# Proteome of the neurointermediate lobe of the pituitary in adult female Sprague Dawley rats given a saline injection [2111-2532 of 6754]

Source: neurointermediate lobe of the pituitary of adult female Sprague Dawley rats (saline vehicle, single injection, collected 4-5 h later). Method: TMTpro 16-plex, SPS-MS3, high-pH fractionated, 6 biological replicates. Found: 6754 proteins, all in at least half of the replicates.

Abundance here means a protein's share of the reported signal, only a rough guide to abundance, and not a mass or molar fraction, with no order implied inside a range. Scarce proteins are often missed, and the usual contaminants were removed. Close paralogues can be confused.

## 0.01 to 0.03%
Alpha-2-macroglobulin (A2m) [P06238]; 60S ribosomal protein L28 (AABR07016623.1) [D3ZEI0]; ATP-binding cassette sub-family B member 6 (Abcb6) [O70595]; Abl interactor 1 (Abi1) [Q9QZM5]; Acetyl-CoA acetyltransferase, cytosolic (Acat2) [Q5XI22]; Golgi resident protein GCP60 (Acbd3) [G3V6E4]; Lysosomal acid phosphatase (Acp2) [P20611]; Acyl-CoA synthetase short-chain family member 2 (Acss2) [A0A8I6GJ11]; Acyl-CoA synthetase short-chain family member 3, mitochondrial (Acss3) [A0A0G2K047]; Actin, beta-like 2 (Actbl2) [D3ZRN3]; Disintegrin and metalloproteinase domain-containing protein 10 (Adam10) [Q10743].
ADAM metallopeptidase domain 22 (Adam22) [A0A8I6G7Y5]; Acireductone dioxygenase (Adi1) [Q562C9]; Adenosine kinase (Adk) [A0A0G2JSL8]; Activity-dependent neuroprotector homeobox protein (Adnp) [Q9JKL8]; ADP-dependent glucokinase (Adpgk) [G3V784]; Adipocyte enhancer-binding protein 1 (Aebp1) [A0A0H2UHL3]; Acylglycerol kinase, mitochondrial (Agk) [D3Z9L0]; 1-acylglycerol-3-phosphate O-acyltransferase 1 (Agpat1) [F7EQT9]; Allograft inflammatory factor 1 (Aif1) [P55009]; Aminoacyl tRNA synthase complex-interacting multifunctional protein 2 (Aimp2) [Q32PX2]; Adenylate kinase 4, mitochondrial (Ak4) [Q9WUS0].
3-alpha-hydroxysteroid dehydrogenase (Akr1c9) [P23457]; Protein AMBP (Ambp) [Q64240]; Aminomethyltransferase (Amt) [A0A8I6A0K6]; Anaphase-promoting complex subunit 5 (Anapc5) [A1L1K3]; Ankyrin repeat domain 28 (Ankrd28) [A0A8I5ZRD0]; Anoctamin (Ano6) [A0A0G2K1M7]; Acidic leucine-rich nuclear phosphoprotein 32 family member E (Anp32e) [Q5XIE0]; Aminopeptidase N (Anpep) [P15684]; Adaptor-related protein complex 1 subunit mu 2 (Ap1m2) [A0A8I6AI68]; Amyloid beta (A4) protein-binding, family A, member 1, isoform CRA_a (Apba1) [F1LR60]; Methylthioribulose-1-phosphate dehydratase (Apip) [D3ZUI1].
Adipocyte plasma membrane-associated protein (Apmap) [A0A0G2K6G2]; Rho GTPase-activating protein 21 (Arhgap21) [A0A8I6GDA1]; Rho GTPase-activating protein 44 (Arhgap44) [F1LQX4]; Rho guanine nucleotide exchange factor 17 (Arhgef17) [A0A0G2JXT9]; Damage-control phosphatase ARMT1 (Armt1) [A0A8I6A1F9]; Actin-related protein 2/3 complex subunit 5 (Arpc5) [Q4KLF8]; Activating signal cointegrator 1 complex subunit 3 (Ascc3) [A0A0A0MY43]; Outer mitochondrial transmembrane helix translocase (Atad1) [Q505J9]; ATPase family AAA domain-containing protein 3A (Atad3a) [Q3KRE0]; V-type proton ATPase subunit G (Atp6v1g2) [Q8R2H0]; Ataxin 2 (Atxn2) [A0A8I6GHJ9].
Methylglutaconyl-CoA hydratase, mitochondrial (Auh) [A0A8I5Y7Q4]; Beta-2-microglobulin (B2m) [P07151]; Bromodomain adjacent to zinc finger domain protein 1B (Baz1b) [A0A8I6ALC2]; B-cell receptor-associated protein 29 (Bcap29) [A0A8I6GLJ4]; Branched-chain-amino-acid aminotransferase, cytosolic (Bcat1) [P54690]; BLOC-1-related complex subunit 5 (Borcs5) [B1H257]; Phosphoglycerate mutase (Bpgm) [Q7TP58]; Biphenyl hydrolase-like (Bphl) [F7FBS0]; Basic transcription factor 3 (Btf3) [F7EZE5]; BUB3 mitotic checkpoint protein (Bub3) [A0A8I5ZYB5]; Calcium/calmodulin-dependent protein kinase type II subunit gamma (Camk2g) [A0A8I5ZV59].
Cullin-associated NEDD8-dissociated protein 2 (Cand2) [D4AAI5]; Calpain small subunit 1 (Capns1) [M0RD20]; Caveolin-1 (Cav1) [A0A8I6A884]; COBW domain-containing protein 1 (Cbwd1) [A0A8I6GGE7]; Protein MIX23 (Ccdc58) [D4A305]; Coiled-coil domain-containing 6 (Ccdc6) [D4AEK9]; Coiled-coil domain-containing protein 90B, mitochondrial (Ccdc90b) [Q4V897]; CD81 antigen (Cd81) [Q62745]; CD99 antigen-like protein 2 (Cd99l2) [Q8R1R5]; CDC23 (Cell division cycle 23, yeast, homolog), isoform CRA_b (Cdc23) [A0A8I5ZTG0]; Cell cycle exit and neuronal differentiation protein 1 (Cend1) [Q5FVI4].
Cilia- and flagella-associated protein 36 (Cfap36) [Q4V8E4]; Cingulin (Cgn) [A0A8I6A4L9]; Choline/ethanolamine kinase (Chkb) [O54783]; CHMP family, member 7 (Predicted), isoform CRA_a (Chmp7) [D4A7H9]; N-chimaerin (Chn1) [A0A8I5ZUM2]; Acetylcholine receptor subunit gamma (Chrng) [A0A8I6AX14]; CLPTM1-like (Clptm1l) [A0A8I6AWZ9]; ATP-dependent Clp protease ATP-binding subunit clpX-like, mitochondrial (Clpx) [A0A8I6A6Y6]; Cytidine/uridine monophosphate kinase 2 (Cmpk2) [D3ZC63]; Canopy FGF-signaling regulator 2 (Cnpy2) [A0A8I6GKM8]; CB1 cannabinoid receptor-interacting protein 1 (Cnrip1) [Q5M7A7].
Component of oligomeric golgi complex 3 (Cog3) [A0A8I6GJ60]; Conserved oligomeric Golgi complex subunit 7 (Cog7) [Q3T1G7]; Collagen alpha-1(I) chain (Col1a1) [P02454]; COMM domain containing 9, isoform CRA_a (Commd9) [Q3MIE7]; COP9 signalosome complex subunit 3 (Cops3) [Q68FW9]; COP9 signalosome subunit 7A (Cops7a) [A0A8I5ZU93]; Coronin-1B (Coro1b) [A0A8I5ZSU6]; Coronin (Coro2b) [F1LMV9]; Casein kinase 1 epsilon (Csnk1e) [Q9JJ76]; Casein kinase 2 alpha 2 (Csnk2a2) [F7FH41]; Cystatin E/M (Cst6) [Q8VHC1].
Cleavage stimulation factor, 3' pre-RNA subunit 2 (Cstf2) [A0A8J8XR33]; Cleavage stimulation factor subunit 3 (Cstf3) [F1M4W7]; Dipeptidyl peptidase 1 (Ctsc) [P80067]; Cathepsin S (Ctss) [A0A8I6AES4]; Cullin 4A (Cul4a) [F7FNG5]; Coxsackievirus and adenovirus receptor homolog (Cxadr) [Q9R066]; DDHD domain-containing 2 (Ddhd2) [A0A8I6AUM0]; DNA damage-inducible 1 homolog 2 (Ddi2) [A0A8I6GFW9]; Probable ATP-dependent RNA helicase DDX46 (Ddx46) [A0A8I6A8E8]; Protein DEK (Dek) [A0A8I6A9D8]; DENN domain-containing 10 (Dennd10) [F1LNS2].
DENN domain-containing 4C (Dennd4c) [A0A0G2K089]; ATP-dependent RNA helicase DHX30 (Dhx30) [A0A8I5YC14]; H/ACA ribonucleoprotein complex subunit DKC1 (Dkc1) [A0A0G2K700]; Dystrophin (Dmd) [A0A8I6GKZ8]; DnaJ (Hsp40) homolog, subfamily B, member 1 (Predicted), isoform CRA_a (Dnajb1) [D3ZUU5]; DnaJ (Hsp40) homolog, subfamily B, member 4 (Dnajb4) [Q5XIP0]; DnaJ (Hsp40) homolog, subfamily C, member 11 (Dnajc11) [B1WBY5]; Dedicator of cytokinesis 11 (Dock11) [A0A8I5ZSP2]; Dolichol-phosphate mannosyltransferase subunit 1 (Dpm1) [D4A8N1]; Extracellular matrix protein 1 (Ecm1) [A0A8I6A022]; Eukaryotic translation initiation factor 3 subunit I (Eif3i) [A0A8I6ANA7].
Eukaryotic translation initiation factor 3, subunit K (Eif3k) [A0A8I6AFY5]; Eukaryotic translation initiation factor 4H (Eif4h) [A0A0G2KAW7]; ELAV-like protein 1 (Elavl1) [B5DF91]; Elongator complex protein 2 (Elp2) [Q496Z0]; Elastin microfibril interfacer 1 (Emilin1) [D3Z9E1]; Echinoderm microtubule-associated protein-like 1 (Eml1) [A0A8I6AVR0]; EMAP-like 6 (Eml6) [A0A8I6A7A1]; Endonuclease domain-containing 1 (Endod1) [D3ZIP8]; Enolase-phosphatase E1 (Enoph1) [A0A8I6ADH3]; Bis(5'-adenosyl)-triphosphatase (Enpp4) [F1LTZ5]; Alpha-endosulfine (Ensa) [P60841].
Purine rich element binding protein B (ENSRNOG00000062895) [A0A8I5ZNK4]; Protein-glutamine gamma-glutamyltransferase (Epb42) [B5DF57]; EPS8-like 2 (Eps8l2) [F7DLY1]; Erbb2-interacting protein (Erbin) [A0A8I5ZWX2]; ERC protein 2 (Erc2) [D3ZMM4]; Fatty acid-binding protein, heart (Fabp3) [P07483]; FAS-associated factor 2 (Faf2) [A0A8I5ZPX1]; Oxaloacetate tautomerase FAHD1, mitochondrial (Fahd1) [Q6AYQ8]; Family with sequence similarity 120C (FAM120C) [A0A8I6A052]; Protein FAM136A (Fam136a) [B0BN94]; Fibulin 1 (Fbln1) [A0A8I6AAN5].
F-box protein 2 (Fbxo2) [A0A8I6A9Y7]; Farnesyl pyrophosphate synthase (Fdps) [P05369]; Tyrosine-protein kinase Fer (Fer) [A0A8I6ANB7]; Peptidylprolyl isomerase (Fkbp10) [Q5U2V1]; Peptidylprolyl isomerase (Fkbp11) [G3V7V5]; Formin-binding protein 1 (Fnbp1) [F1LZF2]; Fibronectin type III and SPRY domain-containing 1-like (Fsd1l) [A0A8I6AAF2]; Far upstream element-binding protein 3 (Fubp3) [G3V829]; FMR1 autosomal homolog 2 (Fxr2) [A0A8J8YNR6]; FYVE and coiled-coil domain autophagy adaptor 1 (Fyco1) [D3Z9D2]; Galactocerebrosidase (Galc) [G3V6H1].
N-acetylgalactosamine kinase (Galk2) [Q5XIG6]; Growth arrest-specific protein 6 (Gas6) [A0A8I6AC16]; Glutamate--cysteine ligase catalytic subunit (Gclc) [P19468]; Glutamate--cysteine ligase regulatory subunit (Gclm) [P48508]; Ganglioside-induced differentiation-associated-protein 1 (Gdap1) [D4A5X7]; ARF GTPase-activating protein GIT1 (Git1) [Q9Z272]; GM2 ganglioside activator (Gm2a) [A0A8I6A5G9]; Mannose-1-phosphate guanylyltransferase (Gmppb) [D4A746]; N-acetylglucosamine-6-sulfatase (Gns) [Q32KJ5]; Golgin subfamily A member 5 (Golga5) [G3V6Z7]; GPRIN family member 3 (Gprin3) [D3ZF21].
G-protein signalling modulator 1 (AGS3-like, C. elegans), isoform CRA_b (Gpsm1) [A0A8I6AC91]; GRAM domain-containing 4 (Gramd4) [F1LYJ8]; Growth factor receptor-bound protein 2 (Grb2) [P62994]; Beta-adrenergic receptor kinase 1 (Grk2) [A0A8I5ZSR9]; Glycogen synthase kinase-3 beta (Gsk3b) [A0A0G2JSH4]; Glutathione S-transferase A6 (Gsta6) [Q6AXY0]; Guanylate kinase 1 (Guk1) [A0A8I6A2B3]; H1.10 linker histone (H1fx) [D3ZIX4]; Very-long-chain (3R)-3-hydroxyacyl-CoA dehydratase (Hacd3) [D4ABI7]; Epsilon 1 globin (Hbe1) [O88752]; Holocytochrome c-type synthase (Hccs) [D3ZL85].
Histone deacetylase 2 (Hdac2) [F7ENH8]; Hepatoma-derived growth factor-related protein 3 (Hdgfl3) [Q923W4]; HECT-type E3 ubiquitin transferase (Hectd1) [D3ZLS5]; HECT and RLD domain-containing E3 ubiquitin protein ligase 2 (Herc2) [A0A8I5ZVG1]; Probable E3 ubiquitin-protein ligase HERC4 (Herc4) [Q5PQN1]; HID1 domain-containing (Hid1) [D4A0C3]; Hydroxymethylglutaryl-CoA synthase, mitochondrial (Hmgcs2) [P22791]; Heterogeneous nuclear ribonucleoprotein H3 (Hnrnph3) [A0A0G2JVA2]; Hook homolog 1 (Drosophila) (Predicted) (Hook1) [D3ZB48]; Estradiol 17-beta-dehydrogenase 11 (Hsd17b11) [Q6AYS8]; Intraflagellar transport 74 (Ift74) [Q5XIR2].
Intraflagellar transport protein 81 homolog (Ift81) [D4A562]; Integrin-linked kinase-associated serine/threonine phosphatase 2C (Ilkap) [Q9Z1Z6]; Indolethylamine N-methyltransferase (Inmt) [D3ZNJ5]; Inositol polyphosphate-5-phosphatase A (Inpp5a) [D3ZZX1]; Inositol polyphosphate-5-phosphatase F (Inpp5f) [D3ZKG7]; Iron-sulfur cluster assembly enzyme (Iscu) [B2RZ79]; Integrin alpha-1 (Itga1) [P18614]; Integrin beta (Itgb8) [A0A0G2JVU1]; Inter-alpha-trypsin inhibitor heavy chain 2 (Itih2) [D3ZFH5]; Intersectin 2 (Itsn2) [A0A8I6ASA9]; Junctional adhesion molecule 2 (Jam2) [Q3MHC0].
Jupiter microtubule associated homolog 2 (Jpt2) [Q5BK20]; Katanin p60 ATPase-containing subunit A-like 1 (Katnal1) [Q5XIK7]; Kelch repeat and BTB domain-containing 11 (Kbtbd11) [D4A5J1]; Lysine-specific histone demethylase (Kdm1a) [B3STT9]; Kinesin light chain 4 (Klc4) [Q5PQM2]; Laminin subunit alpha 4 (Lama4) [F1LTF8]; Laminin subunit alpha 5 (Lama5) [A0A8I6A4V6]; Galectin-3-binding protein (Lgals3bp) [A0A8I6A7P6]; Leukemia inhibitory factor receptor (Lifr) [G3V7K2]; LIM domain and actin-binding protein 1 (Lima1) [A0A8I6AM55]; Lectin, mannose-binding 2 (Lman2) [A0A8I5ZK50].
Cytochrome c oxidase, subunit VIIc-like (LOC100360357) [A0A8I6ADD5]; 60S ribosomal protein L9 (LOC103692829) [A0A0G2JXD0]; ATP-dependent zinc metalloprotease YME1L1 (LOC108348078) [G3V886]; Leucyl-cystinyl aminopeptidase (LOC108348118) [A0A0G2JUW8]; 60S ribosomal protein L29-like (LOC120098629) [A0A8I5ZTF4]; 60S ribosomal protein L21 (LOC134480579) [D3ZPN7]; Heterogeneous nuclear ribonucleoprotein A0 (LOC681410) [F1M3H8]; Lysophosphatidylcholine acyltransferase 2 (Lpcat2) [F1LN03]; Lipoprotein lipase (Lpl) [Q06000]; Latexin (Lxn) [Q64361]; Lymphocyte antigen 6 family member H (Ly6h) [A0A096MJ69].
Acyl-protein thioesterase 1 (Lypla1) [P70470]; Endoplasmic reticulum mannosyl-oligosaccharide 1,2-alpha-mannosidase (Man1b1) [B2GUY0]; MAP7 domain-containing protein 1 (Map7d1) [A0A8I5ZM56]; Mitogen-activated protein kinase 10 (Mapk10) [A0A0U1RRP0]; Mitogen-activated protein kinase 14 (Mapk14) [G3V617]; Microtubule-associated protein RP/EB family member 2 (Mapre2) [M0R7M8]; Methionine adenosyltransferase 2 subunit beta (Mat2b) [A0A8I5ZYI5]; Cell surface glycoprotein MUC18 (Mcam) [Q9EPF2]; Mitochondrial calcium uniporter regulator 1 (Mcur1) [D3ZEJ2]; LRP chaperone MESD (Mesd) [Q5U2R7]; Methionine aminopeptidase (Metap1) [D3ZE72].
Lactadherin (Mfge8) [Q1PBJ1]; Interferon-gamma-inducible GTPase Ifgga3 protein (MGC108823) [Q5FVQ6]; Protein MON2 homolog (Mon2) [D3ZKH2]; RNA helicase (Mov10) [D3ZUC2]; MAGUK p55 subfamily member 2 (Mpp2) [D3ZAA9]; Membrane palmitoylated protein 6 (Mpp6) [B5DFE0]; Ras-related protein M-Ras (Mras) [A0A8I6A109]; Mitochondrial ribosomal protein L12 (Mrpl12) [D3ZXF9]; Mitochondrial ribosomal protein L58 (Mrpl58) [A0A8I6GEF9]; DNA mismatch repair protein (Msh2) [B1WBQ7]; RNA-binding protein Musashi homolog 1 (Msi1) [Q8K3P4].
Metastasis-associated 1 family, member 2 (Mta2) [F7F888]; Mitochondrial carrier 2 (Mtch2) [A0A8I6AK45]; Myotubularin-related protein 7 (Mtmr7) [A0A8I6AEZ2]; Myotubularin-related protein 9 (Mtmr9) [Q5XIN4]; Myozenin 3 (Myoz3) [A0A8I6AKF5]; N-alpha-acetyltransferase 25, NatB auxiliary subunit (Naa25) [Q6QI44]; Nascent polypeptide-associated complex subunit alpha (Naca) [M0R9L0]; Neurochondrin (Ncdn) [O35095]; Neutral cholesterol ester hydrolase 1 (Nceh1) [B2GV54]; Nicalin (Ncln) [A0A0H2UHD9]; Protein NDRG2 (Ndrg2) [A0A0G2K3T7].
Protein NDRG3 (Ndrg3) [Q6AYR2]; Protein NDRG4 (Ndrg4) [A0A8I6G5X2]; NADH dehydrogenase [ubiquinone] 1 alpha subcomplex subunit 11 (Ndufa11) [Q80W89]; NADH dehydrogenase [ubiquinone] 1 alpha subcomplex subunit 12 (Ndufa12) [F1LXA0]; NADH dehydrogenase [ubiquinone] 1 alpha subcomplex subunit 13 (Ndufa13) [D3ZE15]; NADH dehydrogenase [ubiquinone] 1 beta subcomplex subunit 10 (Ndufb10) [D4A0T0]; NADH dehydrogenase [ubiquinone] 1 beta subcomplex subunit 9 (Ndufb9) [B2RYW3]; NADH:ubiquinone oxidoreductase core subunit S7 (Ndufs7) [A0A8I6AES7]; Neurofilament heavy polypeptide (Nefh) [A0A8I6APA7]; Nuclear export mediator factor (Nemf) [A0A8I6A2E1]; Deaminated glutathione amidase (Nit1) [Q7TQ94].
NmrA-like family domain-containing protein 1 (Nmral1) [A0A8I6G633]; N-myristoyltransferase 2 (Nmt2) [A0A8I5ZWZ4]; NPC intracellular cholesterol transporter 2 (Npc2) [F7FJQ3]; Ribosyldihydronicotinamide dehydrogenase [quinone] (Nqo2) [Q6AY80]; Nuclear receptor-binding protein 2 (Nrbp2) [A0A0G2JT23]; tRNA (cytosine(34)-C(5))-methyltransferase (Nsun2) [D4A3S8]; Nucleoporin 160 (Nup160) [D3ZBL6]; Nucleoporin 214 (Nup214) [D4ACK1]; Nuclear pore glycoprotein p62 (Nup62) [P17955]; Noelin (Olfm1) [Q62609]; Oxysterol-binding protein-like 8 (Osbpl8) [A0A8I6A2N1].
Ig gamma-2C chain C region (P20762); RNA polymerase II-associated factor 1 homolog (Paf1) [Q4V886]; Serine/threonine-protein kinase PAK 3 (Pak3) [Q62829]; Palmdelphin (Palmd) [Q4KM62]; Poly [ADP-ribose] polymerase 1 (Parp1) [P27008]; 4a-hydroxytetrahydrobiopterin dehydratase (Pcbd2) [M0RCX0]; Protocadherin alpha 13 (Pcdha13) [I6LBW4]; PEST proteolytic signal-containing nuclear protein (Pcnp) [A0A8I5ZNV8]; Dihydrolipoamide acetyltransferase component of pyruvate dehydrogenase complex (Pdhx) [A0A0G2JZH8]; Protein-serine/threonine kinase (Pdk3) [B5DFI9]; PDZ and LIM domain protein 1 (Pdlim1) [P52944].
Chronophin (Pdxp) [Q8VD52]; Peroxisomal trans-2-enoyl-CoA reductase (Pecr) [Q9WVK3]; Proenkephalin-A (Penk) [P04094]; PHD finger protein 24 (Phf24) [A0A8I6GMB9]; Phosphatidylinositol 4-kinase type 2-alpha (Pi4k2a) [Q99M64]; PRKCA-binding protein (Pick1) [Q6GQQ2]; Phosphatidylinositol 3-kinase catalytic subunit type 3 (Pik3c3) [O88763]; Phosphoinositide 3-kinase regulatory subunit 4 (Pik3r4) [P0C0R5]; Peptidylprolyl cis/trans isomerase, NIMA-interacting 1 (Pin1) [F7EW79]; Protein kinase C (Pkn2) [F1LPA4]; Phosphatidylinositol-specific phospholipase C, X domain-containing 3 (Plcxd3) [D4A1H2].
Pleckstrin homology domain-containing O2 (Plekho2) [D3Z9K4]; Pinin (Pnn) [D3ZAY8]; DNA-directed RNA polymerase subunit beta (Polr2b) [G3V8Y5]; Peptidylprolyl isomerase H (Ppih) [A0A8I5ZMT9]; Protein phosphatase 1F (Ppm1f) [Q9WVR7]; Protein phosphatase 1 (Formerly 2C)-like (Predicted) (Ppm1l) [A0A8I5ZU99]; Protein phosphatase 1, regulatory (Inhibitor) subunit 8 (Ppp1r8) [B1WC70]; Protein phosphatase 2, regulatory subunit B', gamma (Ppp2r5c) [A0A8I6AKJ3]; Protein phosphatase 6, regulatory subunit 2 (Ppp6r2) [A0A0G2JV49]; Interferon-inducible double-stranded RNA-dependent protein kinase activator A (Prkra) [G3V7J2]; Phosphoribosyl pyrophosphate synthase-associated protein 1 (Prpsap1) [G3V7B5].
Phosphoribosyl transferase domain-containing 1 (Prtfdc1) [A0A0G2K882]; Proteasome subunit beta type-2 (Psmb2) [P40307]; Proteasome 26S subunit, non-ATPase 7 (Psmd7) [D4AEH3]; Polypyrimidine tract-binding protein 3 (Ptbp3) [A0A0G2JV54]; Prostaglandin E synthase 3 (Ptges3) [A0A8I5ZTE4]; Prostaglandin reductase 1 (Ptgr1) [P97584]; Pleiotrophin (Ptn) [A0A8I5ZQE2]; Paxillin (Pxn) [A0A8I5ZUE4]; Alpha-1,4 glucan phosphorylase (Pygm) [G3V8V3]; Sulfhydryl oxidase 1 (Qsox1) [Q6IUU3]; mRNA export factor (Rae1) [Q3SWS8].
Ral GTPase-activating protein subunit alpha-1 (Ralgapa1) [A0A8I6A9F7]; Ral GTPase-activating protein subunit beta (Ralgapb) [A0A0G2K0K8]; RAS p21 protein activator 4 (Rasa4) [D3ZQH9]; Rabenosyn, RAB effector (Rbsn) [D3ZL11]; Reticulocalbin-3 (Rcn3) [A0A0G2K022]; Protein RER1 (Rer1) [Q498C8]; Oligoribonuclease, mitochondrial (Rexo2) [Q5U1X1]; Similar to RIKEN cDNA 6430548M08 (RGD1304884) [D4A3C2]; Regulator of G-protein signaling 7, isoform CRA_b (Rgs7) [A0A8I6AAQ8]; GTP-binding protein Rheb (Rheb) [A0A8I6A6R1]; Rho family-interacting cell polarization regulator 2 (Ripor2) [Q7TP54].
Ring finger protein 214 (Rnf214) [A0A8I6AH44]; RBR-type E3 ubiquitin transferase (Rnf31) [E9PU29]; Protein rogdi homolog (Rogdi) [A0A8I6AKE3]; Large ribosomal subunit protein eL15 (Rpl15) [P61314]; 60S ribosomal protein L34 (Rpl34) [B2RZD4]; 40S ribosomal protein S25 (Rps25) [A0A0H2UHU0]; Ribosomal protein S6 kinase A5 (Rps6ka5) [A0A8I6A7D1]; Ribonucleotide reductase M2 B (TP53 inducible) (Predicted) (Rrm2b) [D4ADQ1]; SAP domain-containing ribonucleoprotein (Sarnp) [Q498U4]; Serine--tRNA ligase (Sars2) [D3ZM09]; Selenocysteine lyase (Scly) [Q68FT9].
Serpin family A member 4 (Serpina4) [A0A8I5ZZZ2]; Heparin cofactor 2 (Serpind1) [Q64268]; Splicing factor 1 (Sf1) [F1LSC3]; Swi5-dependent recombination DNA repair protein 1 homolog (Sfr1) [A0A0H2UHK0]; Small G protein-signaling modulator 2 (Sgsm2) [A0A0U1RS33]; SH3 domain-binding protein 1 (Sh3bp1) [D3ZFJ3]; Sialate O-acetylesterase (Siae) [A0A0A0MY22]; Non-specific serine/threonine protein kinase (Sik3) [M0RD40]; Solute carrier family 25 member 13 (Slc25a13) [A0A8I5ZK53]; Proton-coupled zinc antiporter SLC30A1 (Slc30a1) [Q62720]; Acetyl-coenzyme A transporter 1 (Slc33a1) [Q6AYY8].
Solute carrier family 35 member G2 (Slc35g2) [Q5M7A3]; Zinc transporter ZIP6 (Slc39a6) [Q4V887]; Sodium/calcium exchanger 1 (Slc8a1) [M0R3V7]; Sarcolemmal membrane-associated protein (Slmap) [A0A8I6GJV3]; Sphingomyelin phosphodiesterase 1 (Smpd1) [F7ETC0]; Synaptosomal-associated protein 29 (Snap29) [F7FPA1]; Small nuclear ribonucleoprotein Sm D3 (Snrpd3) [M0R907]; Small nuclear ribonucleoprotein-associated protein N (Snrpn) [P63164]; Uncharacterized protein (Snx12) [D4A719]; Sorting nexin 25 (Snx25) [A0A8I5ZS17]; Sorting nexin-27 (Snx27) [G3V8U4].
Sorting nexin 9 (Snx9) [A0A8I6A3C7]; SON DNA and RNA-binding protein (Son) [F1MAQ7]; Sorbin and SH3 domain-containing protein 2 (Sorbs2) [F1LPM3]; Sorbitol dehydrogenase (Sord) [P27867]; Mitochondrial inner membrane m-AAA protease component paraplegin (Spg7) [Q7TT47]; SPRY domain-containing protein 7 (Spryd7) [Q5M7T2]; SLIT-ROBO Rho GTPase-activating protein 3 (Srgap3) [F1M5M9]; Signal recognition particle 14 (Srp14) [A0A8I5Y6U5]; SRSF protein kinase 2 (Srpk2) [A0A8I5ZPE5]; Serine/arginine-rich splicing factor 5 (Srsf5) [Q09167]; Stromal antigen 2 (Stag2) [D3ZXT2].
non-specific serine/threonine protein kinase (Stk38l) [A4GW50]; STT3 oligosaccharyltransferase complex catalytic subunit A (Stt3a) [A0A8I5Y525]; Syntaxin-3 (Stx3) [Q08849]; Activated RNA polymerase II transcriptional coactivator p15 (Sub1) [A0A8I5ZJM1]; Sulfotransferase 4A1 (Sult4a1) [P63047]; Sad1 and UNC84 domain-containing 1 (Sun1) [A0A8I6A5F2]; Transcription elongation factor spt6 (Supt6h) [F1LR36]; Surfeit locus protein 1 (Surf4) [Q7TP91]; Synaptoporin (Synpr) [A0A8I5ZK40]; Synergin gamma (Synrg) [Q9JKC9]; Synaptotagmin-13 (Syt13) [Q925B5].
Synaptotagmin-17 (Syt17) [A0A0G2K9H6]; Transforming, acidic coiled-coil-containing protein 2 (Tacc2) [D3ZXK3]; Serine/threonine-protein kinase TAO1 (Taok1) [O88664]; TatD DNase domain-containing 1 (Tatdn1) [A0A8I6AHP3]; TBC1 domain family member 8B (Tbc1d8b) [A0A0G2K9M5]; Tubulin-specific chaperone E (Tbce) [A0A8I5ZRE1]; Ribosome quality control complex subunit TCF25 (Tcf25) [A0A8I6ASZ5]; Transcobalamin 2, isoform CRA_a (Tcn2) [G3V6K1]; Tectonin beta-propeller repeat-containing protein 1 (Tecpr1) [Q3ZBA0]; THO complex subunit 5 homolog (Thoc5) [Q68FX7]; Thiamine-triphosphatase (Thtpa) [Q8CGV7].
Thy-1 membrane glycoprotein (Thy1) [A0A8I5ZPP2]; Mitochondrial import inner membrane translocase subunit TIM44 (Timm44) [O35094]; Translocase of inner mitochondrial membrane 50 (Timm50) [A0A8I6ACU9]; Mitochondrial import inner membrane translocase subunit Tim8 A (Timm8a) [Q9WVA1]; Transmembrane 9 superfamily member 4 (Tm9sf4) [Q4KLL4]; Transmembrane emp24 domain-containing protein 2 (Tmed2) [Q63524]; Transmembrane protein 163 (Tmem163) [A9CMA6]; Transmembrane protein 255A (Tmem255a) [F1LQE2]; Dolichyl-phosphate-mannose--protein mannosyltransferase (Tmtc3) [D3ZUJ8]; Thioredoxin-related transmembrane protein 1 (Tmx1) [A0A8I6A1Z5]; Thioredoxin-related transmembrane protein 4 (Tmx4) [A0A8I6GKD2].
Target of myb1 membrane-trafficking protein (Tom1) [A0A8I6ACG3]; Thiopurine S-methyltransferase (Tpmt) [A0A8I5ZSG8]; TNF receptor-associated factor (Traf3) [D3Z9G0]; Trafficking protein particle complex subunit 12 (Trappc12) [D3ZE49]; Tripartite motif-containing protein 3 (Trim3) [A0A8I5ZWR8]; TSC22 domain family protein 1 (Tsc22d1) [A0A8I6AF76]; Translin (Tsn) [A0A8J8YNL9]; UDP-N-acetylglucosamine pyrophosphorylase 1 (Uap1) [D3ZF39]; Ubiquitin-associated domain-containing protein 1 (Ubac1) [A0A8I6GI40]; Ubiquitin-conjugating enzyme E2M (Ube2m) [A0A8I5ZYZ8]; Ubiquitin-conjugating enzyme E2 variant 2 (Ube2v2) [A0A8I6AKD9].
HECT-type E3 ubiquitin transferase (Ube3c) [D3ZHB7]; Ubiquitin conjugation factor E4 A (Ube4a) [F1M9N5]; Ubiquitin recognition factor in ER-associated degradation protein 1 (Ufd1) [Q9ES53]; Uroporphyrinogen decarboxylase (Urod) [A0A8I6AHK9]; Ubiquitin-specific peptidase 32 (Usp32) [A0A8I6A5X2]; Protein VAC14 homolog (Vac14) [Q80W92]; VPS39 subunit of HOPS complex (Vps39) [E9PT04]; Vesicle transport through interaction with t-SNAREs homolog 1A (Vti1a) [F1LT41]; von Willebrand factor A domain-containing 5B2 (Vwa5b2) [D4A7U5]; WASH complex subunit 1 (Washc1) [A0A8I6G6B9]; Xanthine dehydrogenase/oxidase (Xdh) [F1LQS6].
X-ray repair cross-complementing 4 (Xrcc4) [F7EEB9]; Xyloside xylosyltransferase 1 (Xxylt1) [D4ADL7]; Zinc finger, C2HC-type-containing 1A (Zc2hc1a) [A0A8I5ZKK1]; CAAX prenyl protease (Zmpste24) [D4A5K6].